Mbd3, Methyl-CpG binding domain protein 3 in Rattus norvegicus [F7EY92]

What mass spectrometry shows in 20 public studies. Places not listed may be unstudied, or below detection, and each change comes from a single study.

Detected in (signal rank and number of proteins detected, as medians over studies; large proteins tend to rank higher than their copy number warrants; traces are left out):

  thymus: #1300 of 3800 (1 study)
  heart primordium: #1900 of 7200 (1 study)
  INS-1E cells: #2600 of 10000 (1 study)
  R28 cells: #1800 of 4200 (1 study)
  ovary: #1400 of 2400 (1 study)
  primitive heart tube: #2500 of 7100 (1 study)
  astrocytes: #2000 of 3700 (1 study)
  cortical neurons: #2400 of 4700 (1 study)
  RCS cells: #2200 of 3400 (1 study)
  testis: #3100 of 5600 (1 study)
  hippocampus: #3600 of 7300 (2 studies, 3000 to 4100)
  cardiomyocytes: #3100 of 5500 (1 study)
  PC12 cells: #2700 of 3900 (1 study)
  cultured neuronal cells: #3600 of 6300 (1 study)
  INS-1 cells: #3400 of 5000 (1 study)
  lung: #4300 of 7600 (2 studies, 3200 to 5400)
  bone marrow mesenchymal stromal cells: #4400 of 7300 (1 study)
  neurointermediate lobe of pituitary: #5300 of 7800 (1 study)

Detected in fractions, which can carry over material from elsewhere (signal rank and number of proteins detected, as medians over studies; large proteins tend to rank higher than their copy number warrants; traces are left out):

  INS-1E cells, nucleus: #1300 of 9300 (1 study)
  INS-1E cells, membranes: #1700 of 9300 (1 study)

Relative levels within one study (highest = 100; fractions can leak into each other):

  fractions of INS-1E cells: nucleus 100, membranes 46, whole 28, cytoplasm 4

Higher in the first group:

  bile acid diet (1% w/w, 10 days) vs control diet — colonic epithelial cells isolated from male Wistar Munich rats — 1.4-fold (n=5)

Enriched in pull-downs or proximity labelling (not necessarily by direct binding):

  AKAP2 immunoprecipitation vs control IgG — anti-AKAP2 immunoprecipitations from primary rat cardiac fibroblasts — quantified only in AKAP2 IP (n=3)

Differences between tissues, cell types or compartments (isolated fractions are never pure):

  cytoplasm vs total lysate — Rattus norvegicus INS-1E cells — 9-fold lower (n=3)
  nucleus vs total lysate — Rattus norvegicus INS-1E cells — 3.3-fold higher (n=3)